**Phe-C8:0**

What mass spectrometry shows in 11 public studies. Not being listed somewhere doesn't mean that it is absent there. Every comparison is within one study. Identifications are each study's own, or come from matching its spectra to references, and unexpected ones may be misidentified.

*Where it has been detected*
• cultured cells (Bacillus subtilis) | 2 studies
• urine (Homo sapiens) | 2 studies
• cheese (Bos taurus) | 1 study
• cultured cells (Escherichia coli) | 1 study
• cultured cells (Pseudomonas aeruginosa) | 1 study
• cultured cells (Pseudomonas donghuensis) | 1 study
• cultured cells (Pseudomonas frederiksbergensis) | 1 study
• cultured cells (Pseudomonas monteilii) | 1 study
• cultured cells (Pseudomonas plecoglossicida) | 1 study
• cultured cells (Pseudomonas vranovensis) | 1 study
• cultured cells (Rahnella aquatilis) | 1 study
• cultured cells (Staphylococcus aureus) | 1 study
• cultured cells (unidentified bacterium (cheese culture strain JB182)) | 1 study

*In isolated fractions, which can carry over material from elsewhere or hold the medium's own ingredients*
• cultured cells, culture medium (Bifidobacterium angulatum) | 1 study
• cultured cells, culture medium (Clostridium cadaveris) | 1 study
• cultured cells, culture medium (Megasphaera sp.) | 1 study
• fermenting apple juice, particulate matter (microbial community with Malus domestica) | 1 study
• fermenting apple juice, supernatant (microbial community with Malus domestica) | 1 study